## Mus musculus Gk, Glycerol kinase (entries 1 to 191 of 382)

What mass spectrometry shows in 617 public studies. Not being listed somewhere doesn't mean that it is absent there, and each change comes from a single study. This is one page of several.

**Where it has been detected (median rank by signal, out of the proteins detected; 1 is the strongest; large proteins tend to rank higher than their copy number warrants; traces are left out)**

* kidney tubules [#200 of 6100 (2 studies, 190 to 200)]
* blood myeloid cells [#200 of 6000 (1 study)]
* kidney [#180 of 4600 (25 studies, middle half 130 to 240)]
* kidney cortex [#250 of 1800 (1 study)]
* N9 microglia [#500 of 6300 (1 study)]
* cardiomyocytes [#490 of 3900 (2 studies, 420 to 560)]
* late 2-cell embryo [#580 of 5200 (2 studies, 540 to 620)]
* MII oocytes [#590 of 5200 (3 studies, 540 to 640)]
* kidney (Mus musculus with Mouse kidney parvovirus) [#380 of 2100 (1 study)]
* forebrain [#760 of 7600 (1 study)]
* astrocytes [#730 of 6800 (2 studies, 510 to 940)]
* late 1-cell embryo [#650 of 5200 (2 studies, 620 to 690)]
* liver [#640 of 4500 (95 studies, middle half 450 to 800)]
* mini-oocytes [#750 of 6000 (1 study)]
* full-grown oocytes [#550 of 3200 (2 studies, 320 to 780)]
* thalamus [#710 of 5200 (2 studies, 390 to 1000)]
* ventral tegmental area [#570 of 3200 (1 study)]
* tear fluid [#370 of 1300 (2 studies, 310 to 430)]
* adipose tissue [#890 of 6500 (1 study)]
* glomerulus [#730 of 4200 (5 studies, 400 to 3200)]
* hepatocytes [#740 of 3900 (5 studies, 540 to 2100)]
* right ventricle [#840 of 4800 (4 studies, 740 to 1000)]
* left ventricle [#840 of 4700 (6 studies, 620 to 1100)]
* urine [#310 of 640 (3 studies, 280 to 420)]
* germinal vesicle oocytes [#750 of 3800 (2 studies, 610 to 900)]
* hypothalamus [#980 of 6200 (6 studies, 880 to 1800)]
* abscess interface (Mus musculus with Staphylococcus aureus) [#600 of 2200 (1 study)]
* prefrontal cortex [#970 of 5600 (4 studies, 550 to 1100)]
* Hoxb8-derived neutrophils [#810 of 3900 (1 study)]
* morula [#650 of 2400 (4 studies, 510 to 1000)]
* hippocampus [#870 of 4300 (40 studies, middle half 790 to 1200)]
* cerebral cortex [#930 of 4800 (14 studies, middle half 820 to 1400)]
* 4-cell embryo [#560 of 1700 (4 studies, 430 to 650)]
* hippocampal graft (Homo sapiens with Mus musculus) [#1200 of 7600 (1 study)]
* Purkinje cells [#700 of 2600 (1 study)]
* 8-cell embryo [#600 of 1900 (4 studies, 410 to 690)]
* kidney abscess (Mus musculus with Staphylococcus aureus) [#640 of 2100 (1 study)]
* brainstem [#1000 of 5000 (2 studies, 870 to 1100)]
* alveolar type 2 cells [#870 of 3700 (1 study)]
* left atrium [#1000 of 5300 (2 studies, 920 to 1200)]
* hematopoietic progenitor cells [#1200 of 6600 (1 study)]
* 2-cell embryo [#630 of 1800 (2 studies, 580 to 680)]
* small intestine [#1100 of 6000 (2 studies, 880 to 1400)]
* ileum [#1200 of 6100 (1 study)]
* 1-cell embryo [#670 of 2000 (2 studies, 580 to 760)]
* brain [#1100 of 5100 (41 studies, middle half 820 to 1400)]
* corpus callosum [#1100 of 5100 (2 studies, 780 to 1400)]
* right atrium [#1100 of 5500 (2 studies, 1000 to 1200)]
* jejunum [#1100 of 4500 (4 studies, 230 to 1600)]
* heart [#950 of 3600 (31 studies, middle half 730 to 1200)]
* sperm [#1000 of 4200 (3 studies, 500 to 1400)]
* blastocyst [#1100 of 4300 (4 studies, 860 to 3000)]
* B16 cells [#1200 of 5600 (1 study)]
* spinal cord [#940 of 3300 (4 studies, 680 to 1300)]
* colon epithelium (Mus musculus with Citrobacter rodentium) [#1300 of 6300 (1 study)]
* brown adipose tissue [#1100 of 4300 (11 studies, middle half 640 to 1400)]
* thoracic aorta [#1500 of 7900 (1 study)]
* cortical astrocytes [#1400 of 6500 (1 study)]
* distal colon [#1400 of 6000 (1 study)]
* sublingual gland [#1100 of 3900 (1 study)]
* cortex [#1000 of 3400 (4 studies, 580 to 1300)]
* KPK cells [#1100 of 3700 (1 study)]
* intestine [#1400 of 6000 (4 studies, 1000 to 1900)]
* oocytes [#800 of 2000 (8 studies, middle half 520 to 880)]
* oocytes and preimplantation embryos [#910 of 2600 (1 study)]
* striatum [#1400 of 6100 (6 studies, 860 to 2200)]
* primary hepatocytes [#1300 of 4900 (2 studies, 900 to 1600)]
* metaphase II oocytes [#740 of 1600 (1 study)]
* subcutaneous adipose tissue [#1700 of 8700 (1 study)]
* round spermatids [#1500 of 6100 (2 studies, 420 to 2500)]
* mixed forebrain culture [#1100 of 3300 (1 study)]
* bone marrow-derived macrophages [#1500 of 5600 (10 studies, middle half 880 to 2000)]
* lung neutrophils [#1300 of 4200 (1 study)]
* heart left ventricle [#990 of 2500 (6 studies, 560 to 1100)]
* Hoxb8 progenitor cells [#1400 of 4800 (1 study)]
* saliva [#1000 of 2700 (1 study)]
* synovial fluid cells [#1100 of 3100 (1 study)]
* IMG microglial cells [#1800 of 7700 (2 studies, 1600 to 2100)]
* heart infarct border zone [#1100 of 2900 (1 study)]
* submandibular gland [#1300 of 3900 (1 study)]
* BV-2 cells [#1600 of 6100 (4 studies, 1500 to 3500)]
* diaphragm [#1600 of 6100 (1 study)]
* dorsal root ganglion [#1900 of 7900 (3 studies, 1200 to 1900)]
* colon epithelial cells [#1600 of 5800 (4 studies, 970 to 2700)]
* spinal cord macrophages [#2000 of 8400 (1 study)]
* cerebellum [#1300 of 3600 (11 studies, middle half 1100 to 1600)]
* neural retina [#1700 of 6200 (2 studies, 960 to 2400)]
* embryo [#1600 of 5400 (2 studies, 630 to 2600)]
* medial prefrontal cortex [#1100 of 2400 (1 study)]
* visceral adipose tissue [#1800 of 6300 (2 studies, 1500 to 2100)]
* cortico-hippocampal neurons [#1400 of 3800 (1 study)]
* hippocampal neurons [#2000 of 7300 (2 studies, 1500 to 2400)]
* gastric epithelial cells [#1500 of 4400 (1 study)]
* KP-1 cells [#1400 of 3600 (1 study)]
* LLC cells [#1800 of 5500 (1 study)]
* cultured hippocampal neurons [#1600 of 4400 (1 study)]
* glomeruli [#2400 of 9700 (1 study)]
* olfactory bulb [#1700 of 4800 (2 studies, 660 to 2700)]
* GT1-7 cells [#1500 of 3700 (1 study)]
* cancer-associated fibroblasts [#1800 of 5500 (1 study)]
* small intestine epithelium [#1600 of 4200 (2 studies, 1100 to 2100)]
* circle of Willis [#1500 of 4000 (1 study)]
* Th2 cells [#2200 of 7200 (2 studies, 1500 to 2800)]
* B16-F10 cells [#2200 of 7400 (1 study)]
* dentate gyrus [#1600 of 3800 (2 studies, 1500 to 1800)]
* epididymal white adipose tissue [#2000 of 5500 (4 studies, 450 to 2900)]
* type II pneumocytes [#1100 of 1600 (1 study)]
* motor cortex [#1200 of 2100 (1 study)]
* immortalized bone marrow-derived macrophages [#1800 of 4400 (5 studies, 1300 to 3400)]
* Hoxb8-FL cells [#1400 of 2600 (1 study)]
* primary neurons [#2600 of 9200 (1 study)]
* LM3 cells [#2000 of 5800 (1 study)]
* bone marrow-derived macrophages (Mus musculus with Mycobacterium avium) [#1300 of 2100 (1 study)]
* retina [#1800 of 4500 (11 studies, middle half 1400 to 2000)]
* activated CD4+ T cells [#1900 of 4600 (2 studies, 1300 to 2400)]
* hippocampal CA pyramidal cell layer [#1700 of 3800 (1 study)]
* NIH-3T3 cells [#2300 of 6800 (3 studies, 1900 to 3700)]
* RAW264.7 cells [#2000 of 5300 (3 studies, 2000 to 3200)]
* kidney glomerulus [#2600 of 8800 (1 study)]
* superior mesenteric artery [#1400 of 2400 (1 study)]
* blood progenitor cells [#2600 of 8300 (1 study)]
* bone marrow-derived dendritic cells (Mus musculus with Murine coronavirus) [#1500 of 2600 (1 study)]
* Hoxb8-derived macrophages [#2100 of 5100 (2 studies, 1700 to 2500)]
* RAW264.7 cells (Mus musculus with Streptococcus suis) [#1600 of 2800 (1 study)]
* ML-1 cells [#2500 of 7100 (1 study)]
* Pfa1 cells [#1900 of 4100 (1 study)]
* immortalized macrophages [#2100 of 4900 (1 study)]
* bone marrow-derived dendritic cells [#1600 of 2900 (2 studies, 1500 to 1700)]
* preosteoclasts [#2200 of 5600 (1 study)]
* lung tumor [#2200 of 5500 (1 study)]
* colon [#2300 of 6100 (6 studies, 1100 to 3600)]
* forebrain excitatory neurons [#2100 of 4700 (1 study)]
* brain endothelial cells [#2000 of 4300 (5 studies, 1300 to 2300)]
* BMA3.1A7 cells [#2300 of 5500 (1 study)]
* spinal cord neural stem cells [#2200 of 5400 (1 study)]
* peritoneal mast cells [#2100 of 4700 (1 study)]
* frontal cortex [#2300 of 5400 (2 studies, 2000 to 2500)]
* skeletal muscle [#2100 of 4600 (3 studies, 1000 to 3600)]
* Ba/F3 cells [#2200 of 4900 (3 studies, 1700 to 2600)]
* aorta [#2100 of 4400 (3 studies, 1200 to 2600)]
* paw skin [#2600 of 6900 (2 studies)]
* pancreatic cancer organoids [#2300 of 5100 (1 study)]
* bone marrow neutrophils [#2100 of 4100 (2 studies, 1800 to 2500)]
* cortical cultures (Mus musculus with Human alphaherpesvirus 1) [#2200 of 4100 (1 study)]
* mIMCD3 cells [#2500 of 5400 (1 study)]
* activated B cells [#3000 of 7800 (2 studies, 2700 to 3400)]
* lung [#2800 of 6500 (12 studies, middle half 2400 to 3600)]
* pancreatic cancer cells [#2900 of 7100 (1 study)]
* spinal cord stem cell cultures [#2400 of 4900 (1 study)]
* dentate gyrus granule cell layer [#2200 of 3700 (1 study)]
* colon (Mus musculus with Citrobacter rodentium) [#2400 of 4700 (1 study)]
* cortical cultures [#2300 of 4200 (1 study)]
* embryonic fibroblasts [#2900 of 6400 (18 studies, middle half 2300 to 3700)]
* MH22a cells [#2900 of 6300 (1 study)]
* J774A.1 cells [#2800 of 5900 (1 study)]
* cardiac outflow tract [#2900 of 6200 (1 study)]
* T cells [#3000 of 6800 (2 studies, 2200 to 3800)]
* lymph node T cells [#3100 of 7000 (1 study)]
* cultured microglia [#3100 of 7000 (1 study)]
* stomach [#3300 of 7700 (3 studies, 2900 to 3700)]
* spleen [#3400 of 8100 (7 studies, 1000 to 4400)]
* B cells [#3100 of 6800 (2 studies, 2200 to 4100)]
* cortical neurons [#3000 of 6000 (5 studies, 2200 to 3800)]
* CD8+ T cells [#3200 of 6800 (10 studies, middle half 2700 to 3700)]
* head [#3000 of 5800 (1 study)]
* spleen B cells [#3000 of 5900 (2 studies, 2900 to 3100)]
* gonadal white adipocytes [#3400 of 7600 (1 study)]
* embryonic stem cells [#2800 of 5000 (14 studies, middle half 2400 to 3300)]
* bone marrow monocytes [#2600 of 4200 (1 study)]
* MEF cells [#2800 of 5100 (1 study)]
* sciatic nerve [#3200 of 6400 (3 studies, 3100 to 3200)]
* alveolar macrophages [#2500 of 4000 (1 study)]
* bone marrow [#3500 of 7600 (2 studies, 3200 to 3800)]
* pancreas [#3400 of 7400 (2 studies, 3100 to 3800)]
* large intestine [#3400 of 7300 (1 study)]
* gonadal adipose tissue [#3200 of 6400 (1 study)]
* macrophages [#3000 of 5500 (2 studies, 2900 to 3000)]
* proximal colon [#3100 of 5900 (1 study)]
* cytotoxic T cells [#3300 of 6600 (5 studies, 2100 to 3900)]
* liver-recruited macrophages [#2800 of 4600 (1 study)]
* microglia [#3300 of 6300 (5 studies, 780 to 4000)]
* gastruloids [#2900 of 5000 (1 study)]
* nucleus accumbens [#3000 of 5400 (1 study)]
* lung adenocarcinoma cells [#3100 of 5500 (1 study)]
* intestinal organoids [#3100 of 5300 (2 studies, 3000 to 3100)]
* intestinal epithelial cells [#3600 of 7300 (1 study)]
* CGR8 cells [#3300 of 6000 (1 study)]
* γδT17 cells [#3400 of 6100 (1 study)]
* ovary [#3800 of 7900 (1 study)]
* midbrain [#3200 of 5100 (1 study)]
* peritoneal macrophages [#3700 of 6800 (1 study)]